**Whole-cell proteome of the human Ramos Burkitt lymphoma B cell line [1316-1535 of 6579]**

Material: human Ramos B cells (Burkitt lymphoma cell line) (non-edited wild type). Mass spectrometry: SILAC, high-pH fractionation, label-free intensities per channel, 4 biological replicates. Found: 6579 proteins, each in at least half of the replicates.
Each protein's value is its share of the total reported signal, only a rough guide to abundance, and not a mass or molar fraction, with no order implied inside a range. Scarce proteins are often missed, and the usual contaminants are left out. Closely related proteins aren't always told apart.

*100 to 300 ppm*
ATP-binding cassette sub-family F member 3 (ABCF3) [Q9NUQ8]; AP-1 complex subunit gamma-1 (AP1G1) [O43747]; AP-1 complex subunit mu-1 (AP1M1) [Q9BXS5]; Rho GTPase-activating protein 45 (ARHGAP45) [Q92619]; F-actin-capping protein subunit alpha-2 (CAPZA2) [P47755]; Caspase-3 (CASP3) [P42574]; B-cell antigen receptor complex-associated protein beta chain (CD79B) [P40259]; ATP-dependent Clp protease proteolytic subunit, mitochondrial (CLPP) [Q16740]; ATP-dependent clpX-like chaperone, mitochondrial (CLPX) [O76031]; 2',3'-cyclic-nucleotide 3'-phosphodiesterase (CNP) [P09543]; Rootletin (CROCC) [Q5TZA2]; DnaJ homolog subfamily A member 3, mitochondrial (DNAJA3) [Q96EY1]; Dedicator of cytokinesis protein 8 (DOCK8) [Q8NF50]; Protein dpy-30 homolog (DPY30) [Q9C005]; Dynein light chain 1, cytoplasmic (DYNLL1) [P63167].
Enoyl-CoA delta isomerase 1, mitochondrial (ECI1) [P42126]; Endothelial differentiation-related factor 1 (EDF1) [O60869]; Translation initiation factor eIF2B subunit beta (EIF2B2) [P49770]; Eukaryotic initiation factor 4A-II (EIF4A2) [Q14240]; RNA-binding protein EWS (EWSR1) [Q01844]; Grancalcin (GCA) [P28676]; Rab GDP dissociation inhibitor alpha (GDI1) [P31150]; Glucosamine-6-phosphate deaminase 1 (GNPDA1) [P46926]; Golgi reassembly-stacking protein 2 (GORASP2) [Q9H8Y8]; Very-long-chain (3R)-3-hydroxyacyl-CoA dehydratase 3 (HACD3) [Q9P035]; Huntingtin (HTT) [P42858]; Importin-9 (IPO9) [Q96P70]; Kinesin-like protein KIF11 (KIF11) [P52732]; Cell growth-regulating nucleolar protein (LYAR) [Q9NX58]; Acyl-protein thioesterase 1 (LYPLA1) [O75608].
Mitogen-activated protein kinase kinase kinase kinase 4 (MAP4K4) [O95819]; Cytochrome c oxidase subunit 2 (MT-CO2) [P00403]; NEDD8-activating enzyme E1 regulatory subunit (NAE1) [Q13564]; Neutrophil cytosol factor 1 (NCF1/NCF1B/NCF1C) [P14598]; BOS complex subunit NCLN (NCLN) [Q969V3]; NADH dehydrogenase [ubiquinone] 1 alpha subcomplex subunit 8 (NDUFA8) [P51970]; Nucleoplasmin-3 (NPM3) [O75607]; Sterol-4-alpha-carboxylate 3-dehydrogenase, decarboxylating (NSDHL) [Q15738]; NudC domain-containing protein 1 (NUDCD1) [Q96RS6]; Serine/threonine-protein kinase OSR1 (OXSR1) [O95747]; Peptidyl-prolyl cis-trans isomerase NIMA-interacting 1 (PIN1) [Q13526]; Pleiotropic regulator 1 (PLRG1) [O43660]; NADPH--cytochrome P450 reductase (POR) [P16435]; Peptidyl-prolyl cis-trans isomerase-like 3 (PPIL3) [Q9H2H8]; Proteasome subunit beta type-10 (PSMB10) [P40306].
26S proteasome non-ATPase regulatory subunit 9 (PSMD9) [O00233]; Periodic tryptophan protein 2 homolog (PWP2) [Q15269]; Retinoblastoma-associated protein (RB1) [P06400]; Ribonuclease H2 subunit A (RNASEH2A) [O75792]; Ribonucleoside-diphosphate reductase large subunit (RRM1) [P23921]; Ribonucleoside-diphosphate reductase subunit M2 (RRM2) [P31350]; Signal peptidase complex subunit 2 (SPCS2) [Q15005]; Very-long-chain enoyl-CoA reductase (TECR) [Q9NZ01]; THO complex subunit 1 (THOC1) [Q96FV9]; Triokinase/FMN cyclase (TKFC) [Q3LXA3]; Transmembrane 9 superfamily member 4 (TM9SF4) [Q92544]; CCA tRNA nucleotidyltransferase 1, mitochondrial (TRNT1) [Q96Q11]; Vacuolar protein sorting-associated protein 26A (VPS26A) [O75436]; WD repeat- and FYVE domain-containing protein 4 (WDFY4) [Q6ZS81]; Ribosome biogenesis protein WDR12 (WDR12) [Q9GZL7].
BUB3-interacting and GLEBS motif-containing protein ZNF207 (ZNF207) [O43670].

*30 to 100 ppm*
L-aminoadipate-semialdehyde dehydrogenase-phosphopantetheinyl transferase (AASDHPPT) [Q9NRN7]; Protein AATF (AATF) [Q9NY61]; Palmitoyl-protein thioesterase ABHD10, mitochondrial (ABHD10) [Q9NUJ1]; Acyl-coenzyme A thioesterase 13 (ACOT13) [Q9NPJ3]; Cytosolic acyl coenzyme A thioester hydrolase (ACOT7) [O00154]; Low molecular weight phosphotyrosine protein phosphatase (ACP1) [P24666]; Fatty acid CoA ligase Acsl3 (ACSL3) [O95573]; S-adenosylhomocysteine hydrolase-like protein 1 (AHCYL1) [O43865]; Anaphase-promoting complex subunit 7 (ANAPC7) [Q9UJX3]; Rabankyrin-5 (ANKFY1) [Q9P2R3]; Serine/threonine-protein phosphatase 6 regulatory ankyrin repeat subunit B (ANKRD44) [Q8N8A2]; Acylamino-acid-releasing enzyme (APEH) [P13798].
Adipocyte plasma membrane-associated protein (APMAP) [Q9HDC9]; Brefeldin A-inhibited guanine nucleotide-exchange protein 2 (ARFGEF2) [Q9Y6D5]; Arfaptin-1 (ARFIP1) [P53367]; AT-rich interactive domain-containing protein 1A (ARID1A) [O14497]; ADP-ribosylation factor-like protein 3 (ARL3) [P36405]; ADP-ribosylation factor-like protein 8B (ARL8B) [Q9NVJ2]; Activating signal cointegrator 1 complex subunit 3 (ASCC3) [Q8N3C0]; Ubiquitin-like-conjugating enzyme ATG3 (ATG3) [Q9NT62]; V-type proton ATPase subunit E 1 (ATP6V1E1) [P36543]; Large proline-rich protein BAG6 (BAG6) [P46379]; Bromodomain adjacent to zinc finger domain protein 1A (BAZ1A) [Q9NRL2]; Dual E2 ubiquitin-conjugating enzyme/E3 ubiquitin-protein ligase BIRC6 (BIRC6) [Q9NR09].
Ribosome biogenesis protein BOP1 (BOP1) [Q14137]; Bystin (BYSL) [Q13895]; T-complex protein 1 subunit zeta-2 (CCT6B) [Q92526]; Charged multivesicular body protein 4b (CHMP4B) [Q9H444]; CLIP-associating protein 1 (CLASP1) [Q7Z460]; Cleavage and polyadenylation specificity factor subunit 2 (CPSF2) [Q9P2I0]; Carnitine O-palmitoyltransferase 2, mitochondrial (CPT2) [P23786]; Casein kinase II subunit beta (CSNK2B) [P67870]; C-terminal-binding protein 1 (CTBP1) [Q13363]; Dipeptidyl peptidase 1 (CTSC) [P53634]; Cullin-4A (CUL4A) [Q13619]; Protein CutA (CUTA) [O60888].
Probable ATP-dependent RNA helicase DDX20 (DDX20) [Q9UHI6]; DEP domain-containing mTOR-interacting protein (DEPTOR) [Q8TB45]; ATP-dependent RNA helicase DHX8 (DHX8) [Q14562]; Diablo IAP-binding mitochondrial protein (DIABLO) [Q9NR28]; DnaJ homolog subfamily B member 1 (DNAJB1) [P25685]; Pre-mRNA 3'-end-processing factor FIP1 (FIP1L1) [Q6UN15]; Peptidyl-prolyl cis-trans isomerase FKBP2 (FKBP2) [P26885]; Formin-binding protein 1 (FNBP1) [Q96RU3]; Protein furry homolog-like (FRYL) [O94915]; pre-rRNA 2'-O-ribose RNA methyltransferase FTSJ3 (FTSJ3) [Q8IY81]; Polypeptide N-acetylgalactosaminyltransferase 2 (GALNT2) [Q10471]; GTPase-activating protein and VPS9 domain-containing protein 1 (GAPVD1) [Q14C86].
1,4-alpha-glucan-branching enzyme (GBE1) [Q04446]; Glutaredoxin-1 (GLRX) [P35754]; Golgin subfamily A member 3 (GOLGA3) [Q08378]; Beta-adrenergic receptor kinase 1 (GRK2) [P25098]; General transcription factor IIF subunit 1 (GTF2F1) [P35269]; HBS1-like protein (HBS1L) [Q9Y450]; Haloacid dehalogenase-like hydrolase domain-containing 5 (HDHD5) [Q9BXW7]; Adenosine 5'-monophosphoramidase HINT2 (HINT2) [Q9BX68]; Signal peptide peptidase (HM13) [Q8TCT9]; Hsp70-binding protein 1 (HSPBP1) [Q9NZL4]; Inositol monophosphatase 1 (IMPA1) [P29218]; Ras GTPase-activating-like protein IQGAP2 (IQGAP2) [Q13576].
Voltage-gated potassium channel subunit beta-2 (KCNAB2) [Q13303]; Lysine-specific histone demethylase 1A (KDM1A) [O60341]; Kinesin-like protein KIF2A (KIF2A) [O00139]; Protein LSM14 homolog A (LSM14A) [Q8ND56]; Mesencephalic astrocyte-derived neurotrophic factor (MANF) [P55145]; Dual specificity mitogen-activated protein kinase kinase 3 (MAP2K3) [P46734]; Protein MIX23 (MIX23) [Q4VC31]; U3 small nucleolar ribonucleoprotein protein MPP10 (MPHOSPH10) [O00566]; Large ribosomal subunit protein uL15m (MRPL15) [Q9P015]; Small ribosomal subunit protein mS23 (MRPS23) [Q9Y3D9]; Small ribosomal subunit protein mS27 (MRPS27) [Q92552]; Small ribosomal subunit protein mS31 (MRPS31) [Q92665].
Myeloid-derived growth factor (MYDGF) [Q969H8]; Unconventional myosin-Id (MYO1D) [O94832]; NADH dehydrogenase [ubiquinone] 1 alpha subcomplex subunit 10, mitochondrial (NDUFA10) [O95299]; NADH dehydrogenase [ubiquinone] 1 beta subcomplex subunit 9 (NDUFB9) [Q9Y6M9]; NF-kappa-B-repressing factor (NKRF) [O15226]; Nuclear protein localization protein 4 homolog (NPLOC4) [Q8TAT6]; 5'-nucleotidase domain-containing protein 1 (NT5DC1) [Q5TFE4]; Nucleobindin-1 (NUCB1) [Q02818]; Nuclear pore complex protein Nup107 (NUP107) [P57740]; Nuclear pore complex protein Nup160 (NUP160) [Q12769]; Nuclear pore glycoprotein p62 (NUP62) [P37198]; Nuclear pore complex protein Nup85 (NUP85) [Q9BW27].
Nuclear RNA export factor 1 (NXF1) [Q9UBU9]; Poly(A) polymerase alpha (PAPOLA) [P51003]; Programmed cell death protein 4 (PDCD4) [Q53EL6]; Pyridoxal-dependent decarboxylase domain-containing protein 1 (PDXDC1) [Q6P996]; Pyridoxal kinase (PDXK) [O00764]; Pescadillo homolog (PES1) [O00541]; Prefoldin subunit 1 (PFDN1) [O60925]; Phosphatidylinositol-binding clathrin assembly protein (PICALM) [Q13492]; Plexin-B2 (PLXNB2) [O15031]; Pyridoxine-5'-phosphate oxidase (PNPO) [Q9NVS9]; DNA polymerase delta subunit 2 (POLD2) [P49005]; Polymerase delta-interacting protein 2 (POLDIP2) [Q9Y2S7].
DNA-directed RNA polymerase I subunit RPA1 (POLR1A) [O95602]; DNA-directed RNA polymerases I, II, and III subunit RPABC3 (POLR2H) [P52434]; Nuclear inhibitor of protein phosphatase 1 (PPP1R8) [Q12972]; Serine/threonine-protein phosphatase 2A 65 kDa regulatory subunit A beta isoform (PPP2R1B) [P30154]; Serine/threonine-protein kinase PRP4 homolog (PRP4K) [Q13523]; Proteasome assembly chaperone 1 (PSMG1) [O95456]; Peptidyl-tRNA hydrolase 2, mitochondrial (PTRH2) [Q9Y3E5]; Periodic tryptophan protein 1 homolog (PWP1) [Q13610]; Apoptosis-associated speck-like protein containing a CARD (PYCARD) [Q9ULZ3]; RNA-binding protein 15 (RBM15) [Q96T37]; RNA-binding protein 4B (RBM4B) [Q9BQ04]; Proto-oncogene c-Rel (REL) [Q04864].
RNA-binding protein with serine-rich domain 1 (RNPS1) [Q15287]; RNA polymerase II-associated protein 3 (RPAP3) [Q9H6T3]; Ribose-5-phosphate isomerase (RPIA) [P49247]; Ribosomal protein eL42-like (RPL36AL) [Q969Q0]; Ribosome-binding protein 1 (RRBP1) [Q9P2E9]; Ribosome biogenesis regulatory protein homolog (RRS1) [Q15050]; Small COPII coat GTPase SAR1B (SAR1B) [Q9Y6B6]; SAM and SH3 domain-containing protein 3 (SASH3) [O75995]; Protein transport protein Sec16A (SEC16A) [O15027]; Septin-1 (SEPTIN1) [Q8WYJ6]; Small glutamine-rich tetratricopeptide repeat-containing protein alpha (SGTA) [O43765]; Paired amphipathic helix protein Sin3a (SIN3A) [Q96ST3].
Superkiller complex protein 8 (SKIC8) [Q9GZS3]; S-phase kinase-associated protein 1 (SKP1) [P63208]; Mitochondrial 2-oxoglutarate/malate carrier protein (SLC25A11) [Q02978]; SAFB-like transcription modulator (SLTM) [Q9NWH9]; SWI/SNF-related matrix-associated actin-dependent regulator of chromatin subfamily D member 2 (SMARCD2) [Q92925]; Sorting nexin-3 (SNX3) [O60493]; Sorting nexin-5 (SNX5) [Q9Y5X3]; Signal recognition particle subunit SRP54 (SRP54) [P61011]; Syntaxin-binding protein 6 (STXBP6) [Q8NFX7]; Synaptophysin-like protein 1 (SYPL1) [Q16563]; Tubulin-folding cofactor B (TBCB) [Q99426]; Tubulin-specific chaperone E (TBCE) [Q15813].
F-box-like/WD repeat-containing protein TBL1XR1 (TBL1XR1) [Q9BZK7]; Testis-expressed protein 10 (TEX10) [Q9NXF1]; Protein TFG (TFG) [Q92734]; THO complex subunit 5 (THOC5) [Q13769]; THUMP domain-containing protein 1 (THUMPD1) [Q9NXG2]; TIR domain-containing adapter molecule 2 (TICAM2/TMED7) [Q86XR7]; Protein disulfide-isomerase TMX3 (TMX3) [Q96JJ7]; Mitochondrial import receptor subunit TOM22 homolog (TOMM22) [Q9NS69]; Mitochondrial import receptor subunit TOM34 (TOMM34) [Q15785]; TP53-binding protein 1 (TP53BP1) [Q12888]; Pre-rRNA-processing protein TSR1 homolog (TSR1) [Q2NL82]; NEDD8-activating enzyme E1 catalytic subunit (UBA3) [Q8TBC4].
Ubiquitin-conjugating enzyme E2 G1 (UBE2G1) [P62253]; UDP-glucose 6-dehydrogenase (UGDH) [O60701]; Nucleolar pre-ribosomal-associated protein 1 (URB1) [O60287]; Ubiquitin carboxyl-terminal hydrolase 15 (USP15) [Q9Y4E8]; U3 small nucleolar RNA-associated protein 18 homolog (UTP18) [Q9Y5J1]; Proto-oncogene vav (VAV1) [P15498]; Deubiquitinating protein VCPIP1 (VCPIP1) [Q96JH7]; Protein virilizer homolog (VIRMA) [Q69YN4]; Vacuolar protein sorting-associated protein 29 (VPS29) [Q9UBQ0]; WD repeat-containing protein 18 (WDR18) [Q9BV38]; WD repeat-containing protein 75 (WDR75) [Q8IWA0]; Zinc finger CCCH domain-containing protein 11A (ZC3H11A) [O75152].
Zinc finger CCCH domain-containing protein 15 (ZC3H15) [Q8WU90]; CAAX prenyl protease 1 homolog (ZMPSTE24) [O75844]; Centromere/kinetochore protein zw10 homolog (ZW10) [O43264].